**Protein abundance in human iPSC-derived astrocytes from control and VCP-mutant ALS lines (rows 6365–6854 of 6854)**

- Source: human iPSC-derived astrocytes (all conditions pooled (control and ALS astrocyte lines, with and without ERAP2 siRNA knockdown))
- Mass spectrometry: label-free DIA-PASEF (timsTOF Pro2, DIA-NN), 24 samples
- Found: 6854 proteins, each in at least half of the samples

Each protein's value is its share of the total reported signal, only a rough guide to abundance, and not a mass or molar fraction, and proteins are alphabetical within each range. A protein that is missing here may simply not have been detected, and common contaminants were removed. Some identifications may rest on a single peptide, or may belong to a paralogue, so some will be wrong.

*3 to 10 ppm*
gene name,protein name
ABCA3,Phospholipid-transporting ATPase ABCA3
ABHD5,1-acylglycerol-3-phosphate O-acyltransferase ABHD5
ABL1,Tyrosine-protein kinase ABL1
ACOT1,Acyl-coenzyme A thioesterase 1
ACTR8,Actin-related protein 8
ADAMTSL4,ADAMTS-like protein 4
ADGRE5,Adhesion G protein-coupled receptor E5
ADNP2,Activity-dependent neuroprotector homeobox protein 2
ADPRH,ADP-ribosylhydrolase ARH1
AIFM2,Ferroptosis suppressor protein 1
AKR1C2,Aldo-keto reductase family 1 member C2
ALG3,"Dol-P-Man:Man(5)GlcNAc(2)-PP-Dol alpha-1,3-mannosyltransferase"
ALKBH4,Alpha-ketoglutarate-dependent dioxygenase alkB homolog 4
ALKBH5,RNA demethylase ALKBH5
ALKBH8,tRNA (carboxymethyluridine(34)-5-O)-methyltransferase ALKBH8
AMBRA1,Activating molecule in BECN1-regulated autophagy protein 1
AMOT,Angiomotin
ANGEL2,Protein angel homolog 2
ANKRD44,Serine/threonine-protein phosphatase 6 regulatory ankyrin repeat subunit B
AP4B1,AP-4 complex subunit beta-1
APH1A,Gamma-secretase subunit APH-1A
APOBEC3F,DNA dC->dU-editing enzyme APOBEC-3F
ARHGAP10,Rho GTPase-activating protein 10
ARMC3,Armadillo repeat-containing protein 3
AS3MT,Arsenite methyltransferase
ATAD2,ATPase family AAA domain-containing protein 2
ATF2,Cyclic AMP-dependent transcription factor ATF-2
ATP11B,Phospholipid-transporting ATPase IF
ATP7B,Copper-transporting ATPase 2
B3GNTL1,Queuosine-tRNA galactosyltransferase
B9D2,B9 domain-containing protein 2
BBS4,BBSome complex member BBS4
BBX,HMG box transcription factor BBX
BEND3,BEN domain-containing protein 3
BMERB1,bMERB domain-containing protein 1
BMPR2,Bone morphogenetic protein receptor type-2
BOD1L1,Biorientation of chromosomes in cell division protein 1-like 1
BRD8,Bromodomain-containing protein 8
C12orf57,Protein C10
C1GALT1,Glycoprotein-N-acetylgalactosamine 3-beta-galactosyltransferase 1
C1orf43,Protein C1orf43
C2CD2,C2 domain-containing protein 2
C2orf49,Ashwin
C2orf76,UPF0538 protein C2orf76
C4B_2,
C6orf89,Bombesin receptor-activated protein C6orf89
CA13,Carbonic anhydrase 13
CAAP1,Caspase activity and apoptosis inhibitor 1
CACNA2D2,Voltage-dependent calcium channel subunit alpha-2/delta-2
CACTIN,Splicing factor Cactin
CASTOR2,Cytosolic arginine sensor for mTORC1 subunit 2
CCDC28B,Coiled-coil domain-containing protein 28B
CCNB1,G2/mitotic-specific cyclin-B1
CCNT1,Cyclin-T1
CCP110,Centriolar coiled-coil protein of 110 kDa
CD151,CD151 antigen
CDCP1,CUB domain-containing protein 1
CDK11B,Cyclin-dependent kinase 11B
CDK12,Cyclin-dependent kinase 12
CDK16,Cyclin-dependent kinase 16
CDKN2AIPNL,CDKN2AIP N-terminal-like protein
CEBPB,CCAAT/enhancer-binding protein beta
CEP44,Centrosomal protein of 44 kDa
CFAP410,Cilia- and flagella-associated protein 410
CFAP418,Cilia- and flagella-associated protein 418
CHAC2,Glutathione-specific gamma-glutamylcyclotransferase 2
CHD7,Chromodomain-helicase-DNA-binding protein 7
CHST6,Carbohydrate sulfotransferase 6
CHTF18,Chromosome transmission fidelity protein 18 homolog
CLK2,Dual specificity protein kinase CLK2
CLN3,Battenin
CLN8,Protein CLN8
CLYBL,"Citramalyl-CoA lyase, mitochondrial"
CMC1,COX assembly mitochondrial protein homolog
CMSS1,Protein CMSS1
CNNM2,Metal transporter CNNM2
CNOT6L,CCR4-NOT transcription complex subunit 6-like
COQ3,"Ubiquinone biosynthesis O-methyltransferase, mitochondrial"
COX15,Heme A synthase COX15
COX16,"Cytochrome c oxidase assembly protein COX16 homolog, mitochondrial"
CPEB4,Cytoplasmic polyadenylation element-binding protein 4
CREBBP,CREB-binding protein
CRLF1,Cytokine receptor-like factor 1
CRPPA,D-ribitol-5-phosphate cytidylyltransferase
CRYBG3,Very large A-kinase anchor protein
CSF1,Macrophage colony-stimulating factor 1
CTDSP1,Carboxy-terminal domain RNA polymerase II polypeptide A small phosphatase 1
CUL9,Cullin-9
CXCL12,Stromal cell-derived factor 1
CXCR4,C-X-C chemokine receptor type 4
CXXC1,CXXC-type zinc finger protein 1
CYB561D2,Transmembrane reductase CYB561D2
CYB5D2,Neuferricin
CYP2E1,Cytochrome P450 2E1
DAB1,Disabled homolog 1
DAP,Death-associated protein 1
DCAF11,DDB1- and CUL4-associated factor 11
DDX60,Probable ATP-dependent RNA helicase DDX60
DDX60L,Probable ATP-dependent RNA helicase DDX60-like
DFFB,DNA fragmentation factor subunit beta
DGCR8,Microprocessor complex subunit DGCR8
DGKZ,Diacylglycerol kinase zeta
DHDDS,Dehydrodolichyl diphosphate synthase complex subunit DHDDS
DHRS13,Dehydrogenase/reductase SDR family member 13
DIXDC1,Dixin
DLG3,Disks large homolog 3
DMAC2,Distal membrane-arm assembly complex protein 2
DNAAF2,Protein kintoun
DNAJC6,Auxilin
DNALI1,Axonemal dynein light intermediate polypeptide 1
DPAGT1,UDP-N-acetylglucosamine--dolichyl-phosphate N-acetylglucosaminephosphotransferase
DTD2,D-aminoacyl-tRNA deacylase 2
DTWD2,tRNA-uridine aminocarboxypropyltransferase 2
DUSP22,Dual specificity protein phosphatase 22
DYNC2I1,Cytoplasmic dynein 2 intermediate chain 1
DYNLT3,Dynein light chain Tctex-type 3
EED,Polycomb protein EED
EFHC1,EF-hand domain-containing protein 1
EIF1AX,"Eukaryotic translation initiation factor 1A, X-chromosomal"
EIF4EBP2,Eukaryotic translation initiation factor 4E-binding protein 2
ELAVL3,ELAV-like protein 3
ELF1,ETS-related transcription factor Elf-1
ENPP1,Ectonucleotide pyrophosphatase/phosphodiesterase family member 1
ENPP4,Bis(5'-adenosyl)-triphosphatase ENPP4
EPHA4,Ephrin type-A receptor 4
EPHA5,Ephrin type-A receptor 5
EPHA7,Ephrin type-A receptor 7
EPHB4,Ephrin type-B receptor 4
EPN3,Epsin-3
ERI1,3'-5' exoribonuclease 1
F3,Tissue factor
FAIM,Fas apoptotic inhibitory molecule 1
FAM107B,Protein FAM107B
FAM118A,Protein FAM118A
FAM171A1,Protein FAM171A1
FAM20B,Glycosaminoglycan xylosylkinase
FAM210B,"Protein FAM210B, mitochondrial"
FANCI,Fanconi anemia group I protein
FARP2,"FERM, ARHGEF and pleckstrin domain-containing protein 2"
FASTKD2,"FAST kinase domain-containing protein 2, mitochondrial"
FBN2,Fibrillin-2
FBXL7,F-box/LRR-repeat protein 7
FEM1B,Protein fem-1 homolog B
FGFR3,Fibroblast growth factor receptor 3
FHIP2B,FHF complex subunit HOOK-interacting protein 2B
FITM2,Acyl-coenzyme A diphosphatase FITM2
FLCN,Folliculin
FOXRED1,FAD-dependent oxidoreductase domain-containing protein 1
FOXRED2,FAD-dependent oxidoreductase domain-containing protein 2
FRA10AC1,Protein FRA10AC1
FRMD6,FERM domain-containing protein 6
FSTL4,Follistatin-related protein 4
FZD6,Frizzled-6
GAL3ST3,Galactose-3-O-sulfotransferase 3
GAS2,Growth arrest-specific protein 2
GEM,GTP-binding protein GEM
GGT1,Glutathione hydrolase 1 proenzyme
GGT5,Glutathione hydrolase 5 proenzyme
GINS4,DNA replication complex GINS protein SLD5
GLTP,Glycolipid transfer protein
GORAB,RAB6-interacting golgin
GPR180,Integral membrane protein GPR180
GRK6,G protein-coupled receptor kinase 6
GSTCD,Glutathione S-transferase C-terminal domain-containing protein
GSTM1,Glutathione S-transferase Mu 1
GTDC1,tRNA-queuosine alpha-mannosyltransferase
GTF2H1,General transcription factor IIH subunit 1
GTPBP2,GTP-binding protein 2
GUF1,"Translation factor GUF1, mitochondrial"
GXYLT1,Glucoside xylosyltransferase 1
H2AX,Histone H2AX
HAUS3,HAUS augmin-like complex subunit 3
HAUS4,HAUS augmin-like complex subunit 4
HAUS7,HAUS augmin-like complex subunit 7
HLA-H,"Putative HLA class I histocompatibility antigen, alpha chain H"
HMGCR,3-hydroxy-3-methylglutaryl-coenzyme A reductase
HMGN2,Non-histone chromosomal protein HMG-17
IFI44,Interferon-induced protein 44
IFIT1B,Protein IFIT1 homolog B
IFT43,Intraflagellar transport protein 43 homolog
IGSF9B,Protein turtle homolog B
INIP,SOSS complex subunit C
INPP4B,Inositol polyphosphate 4-phosphatase type II
INPP5A,Inositol polyphosphate-5-phosphatase A
INPP5E,Phosphatidylinositol polyphosphate 5-phosphatase type IV
INTS8,Integrator complex subunit 8
IRF2,Interferon regulatory factor 2
IRS1,Insulin receptor substrate 1
ITGA2,Integrin alpha-2
JUNB,Transcription factor JunB
KAT7,Histone acetyltransferase KAT7
KAT8,Histone acetyltransferase KAT8
KCNAB2,Voltage-gated potassium channel subunit beta-2
KDELR2,ER lumen protein-retaining receptor 2
KDELR3,ER lumen protein-retaining receptor 3
KDM3A,Lysine-specific demethylase 3A
KDM4B,Lysine-specific demethylase 4B
KDM5C,Lysine-specific demethylase 5C
KIF4A,Chromosome-associated kinesin KIF4A
KIN,DNA/RNA-binding protein KIN17
KLHDC10,Kelch domain-containing protein 10
KLHL7,Kelch-like protein 7
KLHL9,Kelch-like protein 9
KMT2A,Histone-lysine N-methyltransferase 2A
KRIT1,Krev interaction trapped protein 1
L1RE1,LINE-1 retrotransposable element ORF1 protein
LAGE3,EKC/KEOPS complex subunit LAGE3
LATS1,Serine/threonine-protein kinase LATS1
LDB1,LIM domain-binding protein 1
LENG1,Leukocyte receptor cluster member 1
LENG8,Leukocyte receptor cluster member 8
LLPH,Protein LLP homolog
LMO4,LIM domain transcription factor LMO4
LRP1B,Low-density lipoprotein receptor-related protein 1B
LRRC1,Leucine-rich repeat-containing protein 1
LRRC14,Leucine-rich repeat-containing protein 14
LRRC8E,Volume-regulated anion channel subunit LRRC8E
LUM,Lumican
LZTR1,Leucine-zipper-like transcriptional regulator 1
MAFF,Transcription factor MafF
MAFG,Transcription factor MafG
MAML2,Mastermind-like protein 2
MAP4K2,Mitogen-activated protein kinase kinase kinase kinase 2
MAPK8IP1,C-Jun-amino-terminal kinase-interacting protein 1
MAST2,Microtubule-associated serine/threonine-protein kinase 2
MAST3,Microtubule-associated serine/threonine-protein kinase 3
MAU2,MAU2 chromatid cohesion factor homolog
MBD1,Methyl-CpG-binding domain protein 1
MBNL1,Muscleblind-like protein 1
MBOAT2,Membrane-bound glycerophospholipid O-acyltransferase 2
MED26,Mediator of RNA polymerase II transcription subunit 26
MED6,Mediator of RNA polymerase II transcription subunit 6
MEGF10,Multiple epidermal growth factor-like domains protein 10
MFAP4,Microfibril-associated glycoprotein 4
MFHAS1,Malignant fibrous histiocytoma-amplified sequence 1
MGAT4B,"Alpha-1,3-mannosyl-glycoprotein 4-beta-N-acetylglucosaminyltransferase B"
MIB2,E3 ubiquitin-protein ligase MIB2
MIF4GD,MIF4G domain-containing protein
MINDY1,Ubiquitin carboxyl-terminal hydrolase MINDY-1
MMACHC,Cyanocobalamin reductase / alkylcobalamin dealkylase
MRPL52,Large ribosomal subunit protein mL52
MTG1,Mitochondrial ribosome-associated GTPase 1
MTO1,"5-taurinomethyluridine-[tRNA] synthase subunit MTO1, mitochondrial"
MTURN,Maturin
MXRA8,Matrix remodeling-associated protein 8
N4BP1,NEDD4-binding protein 1
NAT1,Arylamine N-acetyltransferase 1
NBR1,Next to BRCA1 gene 1 protein
NCAPD3,Condensin-2 complex subunit D3
NCBP2AS2,Protein NCBP2AS2
NCOA4,Nuclear receptor coactivator 4
NDUFAB1,"Acyl carrier protein, mitochondrial"
NFIA,Nuclear factor 1 A-type
NFIC,Nuclear factor 1 C-type
NKAP,NF-kappa-B-activating protein
NLGN2,Neuroligin-2
NOL3,Nucleolar protein 3
NOMO1,BOS complex subunit NOMO1
NPR3,Atrial natriuretic peptide receptor 3
NPRL3,GATOR1 complex protein NPRL3
NR2C2,Nuclear receptor subfamily 2 group C member 2
NSMCE3,Non-structural maintenance of chromosomes element 3 homolog
NUDT18,8-oxo-dGDP phosphatase NUDT18
NUF2,Kinetochore protein Nuf2
NUSAP1,Nucleolar and spindle-associated protein 1
NXT1,NTF2-related export protein 1
OGFOD2,2-oxoglutarate and iron-dependent oxygenase domain-containing protein 2
ORC5,Origin recognition complex subunit 5
PAK3,Serine/threonine-protein kinase PAK 3
PALD1,Paladin
PANK3,Pantothenate kinase 3
PARP10,Protein mono-ADP-ribosyltransferase PARP10
PATZ1,"POZ-, AT hook-, and zinc finger-containing protein 1"
PBX2,Pre-B-cell leukemia transcription factor 2
PCDHGB4,Protocadherin gamma-B4
PCOLCE2,Procollagen C-endopeptidase enhancer 2
PDK2,"[Pyruvate dehydrogenase (acetyl-transferring)] kinase isozyme 2, mitochondrial"
PECR,Peroxisomal trans-2-enoyl-CoA reductase
PEDS1,Plasmanylethanolamine desaturase 1
PEX10,Peroxisome biogenesis factor 10
PEX26,Peroxisome assembly protein 26
PHC1,Polyhomeotic-like protein 1
PHF21A,PHD finger protein 21A
PHLDA2,Pleckstrin homology-like domain family A member 2
PHLDA3,Pleckstrin homology-like domain family A member 3
PI4K2B,Phosphatidylinositol 4-kinase type 2-beta
PICK1,PRKCA-binding protein
PIGM,"GPI alpha-1,4-mannosyltransferase I, catalytic subunit"
PIGQ,Phosphatidylinositol N-acetylglucosaminyltransferase subunit Q
PIK3AP1,Phosphoinositide 3-kinase adapter protein 1
PJA2,E3 ubiquitin-protein ligase Praja-2
PKNOX2,Homeobox protein PKNOX2
PLAAT3,Phospholipase A and acyltransferase 3
PLXNA2,Plexin-A2
PLXNA4,Plexin-A4
PMF1,Polyamine-modulated factor 1
PODXL2,Podocalyxin-like protein 2
POLA1,DNA polymerase alpha catalytic subunit
POLR2D,DNA-directed RNA polymerase II subunit RPB4
POMT2,Protein O-mannosyl-transferase 2
PPP1R12B,Protein phosphatase 1 regulatory subunit 12B
PPP1R16A,Protein phosphatase 1 regulatory subunit 16A
PRKCZ,Protein kinase C zeta type
PRKG1,cGMP-dependent protein kinase 1
PRKRIP1,PRKR-interacting protein 1
PTCD1,"Pentatricopeptide repeat-containing protein 1, mitochondrial"
PTN,Pleiotrophin
PTPRD,Receptor-type tyrosine-protein phosphatase delta
PWWP2A,PWWP domain-containing protein 2A
PXMP2,Peroxisomal membrane protein 2
PXYLP1,2-phosphoxylose phosphatase 1
RAB11FIP2,Rab11 family-interacting protein 2
RAB36,Ras-related protein Rab-36
RAB3C,Ras-related protein Rab-3C
RAD9A,Cell cycle checkpoint control protein RAD9A
RASAL2,Ras GTPase-activating protein nGAP
RB1CC1,RB1-inducible coiled-coil protein 1
RBMX2,"RNA-binding motif protein, X-linked 2"
RCOR2,REST corepressor 2
RDH10,Retinol dehydrogenase 10
RECK,Reversion-inducing cysteine-rich protein with Kazal motifs
RFX2,DNA-binding protein RFX2
RFX5,DNA-binding protein RFX5
RFXANK,DNA-binding protein RFXANK
RGP1,RAB6A-GEF complex partner protein 2
RGS3,Regulator of G-protein signaling 3
RIC8B,Chaperone Ric-8B
RMND5A,E3 ubiquitin-protein transferase RMND5A
RNF11,RING finger protein 11
RPP14,Ribonuclease P protein subunit p14
RPP40,Ribonuclease P protein subunit p40
RPS6KC1,Ribosomal protein S6 kinase delta-1
RRN3,RNA polymerase I-specific transcription initiation factor RRN3
SAP130,Histone deacetylase complex subunit SAP130
SC5D,Lathosterol oxidase
SCAP,Sterol regulatory element-binding protein cleavage-activating protein
SDHC,"Succinate dehydrogenase cytochrome b560 subunit, mitochondrial"
SDHD,"Succinate dehydrogenase [ubiquinone] cytochrome b small subunit, mitochondrial"
SEC14L1,SEC14-like protein 1
SELENOS,Selenoprotein S
SEMA6A,Semaphorin-6A
SEPTIN14,Septin-14
SFXN4,Sideroflexin-4
SH2B1,SH2B adapter protein 1
SH2B2,SH2B adapter protein 2
SHCBP1,SHC SH2 domain-binding protein 1
SIRT6,NAD-dependent protein deacylase sirtuin-6
SLC11A2,Natural resistance-associated macrophage protein 2
SLC17A5,Sialin
SLC18B1,MFS-type transporter SLC18B1
SLC25A18,Mitochondrial glutamate carrier 2
SLC25A21,Mitochondrial 2-oxodicarboxylate carrier
SLC26A2,Sulfate transporter
SLC2A10,"Solute carrier family 2, facilitated glucose transporter member 10"
SLC30A5,Proton-coupled zinc antiporter SLC30A5
SLC35C2,Solute carrier family 35 member C2
SLC4A10,Sodium-driven chloride bicarbonate exchanger
SLC4A8,Electroneutral sodium bicarbonate exchanger 1
SLC9A6,Sodium/hydrogen exchanger 6
SLU7,Pre-mRNA-splicing factor SLU7
SMAD5,Mothers against decapentaplegic homolog 5
SMARCAD1,SWI/SNF-related matrix-associated actin-dependent regulator of chromatin subfamily A containing DEAD/H box 1
SMC5,Structural maintenance of chromosomes protein 5
SMC6,Structural maintenance of chromosomes protein 6
SMPD2,Sphingomyelin phosphodiesterase 2
SMUG1,Single-strand selective monofunctional uracil DNA glycosylase
SMURF2,E3 ubiquitin-protein ligase SMURF2
SNX19,Sorting nexin-19
SORL1,Sortilin-related receptor
SP110,Sp110 nuclear body protein
SPATA13,Spermatogenesis-associated protein 13
SRD5A3,Polyprenal reductase
SREBF2,Sterol regulatory element-binding protein 2
STARD3,StAR-related lipid transfer protein 3
STK32C,Serine/threonine-protein kinase 32C
STMN3,Stathmin-3
STOML1,Stomatin-like protein 1
STON2,Stonin-2
STRADA,STE20-related kinase adapter protein alpha
SUMO3,Small ubiquitin-related modifier 3
SYBU,Syntabulin
TBC1D22B,TBC1 domain family member 22B
TBC1D7,TBC1 domain family member 7
TBP,TATA-box-binding protein
TCTN2,Tectonic-2
TDG,G/T mismatch-specific thymine DNA glycosylase
TDP1,Tyrosyl-DNA phosphodiesterase 1
TECPR1,Tectonin beta-propeller repeat-containing protein 1
TEFM,"Transcription elongation factor, mitochondrial"
TFDP1,Transcription factor Dp-1
TFDP2,Transcription factor Dp-2
TGOLN2,Trans-Golgi network integral membrane protein 2
THEM4,Acyl-coenzyme A thioesterase THEM4
TK1,"Thymidine kinase, cytosolic"
TLK2,Serine/threonine-protein kinase tousled-like 2
TMEM101,Transmembrane protein 101
TMEM163,Transmembrane protein 163
TMEM41B,Transmembrane protein 41B
TMEM59,Transmembrane protein 59
TMEM62,Transmembrane protein 62
TMEM9B,Transmembrane protein 9B
TMSB10,Thymosin beta-10
TOE1,Target of EGR1 protein 1
TOMM7,Mitochondrial import receptor subunit TOM7 homolog
TPRG1L,Tumor protein p63-regulated gene 1-like protein
TRAF3,TNF receptor-associated factor 3
TRAF5,TNF receptor-associated factor 5
TRAK1,Trafficking kinesin-binding protein 1
TREX1,Three-prime repair exonuclease 1
TRIM15,E3 ubiquitin-protein ligase TRIM15
TRIM4,E3 ubiquitin-protein ligase TRIM4
TRMU,Mitochondrial tRNA-specific 2-thiouridylase 1
TSPAN7,Tetraspanin-7
TTC9,Tetratricopeptide repeat protein 9A
TXNDC16,Thioredoxin domain-containing protein 16
TYSND1,Peroxisomal leader peptide-processing protease
UBE2D2,Ubiquitin-conjugating enzyme E2 D2
UBE2F,NEDD8-conjugating enzyme UBE2F
UBE2G1,Ubiquitin-conjugating enzyme E2 G1
UBE2S,Ubiquitin-conjugating enzyme E2 S
UBL3,Ubiquitin-like protein 3
UBXN2B,UBX domain-containing protein 2B
UHRF1BP1,
UHRF1BP1L,
ULK1,Serine/threonine-protein kinase ULK1
ULK3,Serine/threonine-protein kinase ULK3
UNC5B,Netrin receptor UNC5B
UNC93B1,Protein unc-93 homolog B1
UQCRH,"Cytochrome b-c1 complex subunit 6, mitochondrial"
URGCP,Up-regulator of cell proliferation
USP30,Ubiquitin carboxyl-terminal hydrolase 30
USP33,Ubiquitin carboxyl-terminal hydrolase 33
USP34,Ubiquitin carboxyl-terminal hydrolase 34
USP38,Ubiquitin carboxyl-terminal hydrolase 38
USP6NL,USP6 N-terminal-like protein
VEZF1,Vascular endothelial zinc finger 1
WASH6P,WAS protein family homolog 6
WDHD1,WD repeat and HMG-box DNA-binding protein 1
WDR89,WD repeat-containing protein 89
WWOX,WW domain-containing oxidoreductase
YY1,Transcriptional repressor protein YY1
ZC3H12C,Probable ribonuclease ZC3H12C
ZDHHC12,Palmitoyltransferase ZDHHC12
ZEB2,Zinc finger E-box-binding homeobox 2
ZKSCAN1,Zinc finger protein with KRAB and SCAN domains 1
ZNF330,Zinc finger protein 330
ZNF362,Zinc finger protein 362
ZNF384,Zinc finger protein 384
ZNF532,Zinc finger protein 532
ZYG11B,Protein zyg-11 homolog B

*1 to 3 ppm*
gene,name
AKAP1,"A-kinase anchor protein 1, mitochondrial"
ALDH3B2,Aldehyde dehydrogenase family 3 member B2
APAF1,Apoptotic protease-activating factor 1
BAK1,Bcl-2 homologous antagonist/killer
BDH1,"D-beta-hydroxybutyrate dehydrogenase, mitochondrial"
BTD,Biotinidase
CHST7,Carbohydrate sulfotransferase 7
COL26A1,Collagen alpha-1(XXVI) chain
CSNK1G3,Casein kinase I isoform gamma-3
DYM,Dymeclin
EIF3C,Eukaryotic translation initiation factor 3 subunit C
FANCD2,Fanconi anemia group D2 protein
FBXL16,F-box/LRR-repeat protein 16
GTF2H3,General transcription factor IIH subunit 3
H2BC14,Histone H2B type 1-M
HS3ST3B1,Heparan sulfate glucosamine 3-O-sulfotransferase 3B1
ICE2,Little elongation complex subunit 2
JMJD7,Bifunctional peptidase and (3S)-lysyl hydroxylase JMJD7
LPAR2,Lysophosphatidic acid receptor 2
MOCS1,Molybdenum cofactor biosynthesis protein 1
NAB2,NGFI-A-binding protein 2
OSBP2,Oxysterol-binding protein 2
PIK3CB,"Phosphatidylinositol 4,5-bisphosphate 3-kinase catalytic subunit beta isoform"
PNPLA4,Patatin-like phospholipase domain-containing protein 4
PRKAR1B,cAMP-dependent protein kinase type I-beta regulatory subunit
PSEN2,Presenilin-2
RC3H2,Roquin-2
RHOQ,Rho-related GTP-binding protein RhoQ
RNASEH2B,Ribonuclease H2 subunit B
SERPINI1,Neuroserpin
SLC15A3,Solute carrier family 15 member 3
SLC35A1,CMP-sialic acid transporter
SLC35D1,Nucleotide sugar transporter SLC35D1
SLC36A1,Proton-coupled amino acid transporter 1
SLC41A3,Solute carrier family 41 member 3
STK17A,Serine/threonine-protein kinase 17A
TAF5,Transcription initiation factor TFIID subunit 5
TINAGL1,Tubulointerstitial nephritis antigen-like
TTC33,Tetratricopeptide repeat protein 33
ZNF423,Zinc finger protein 423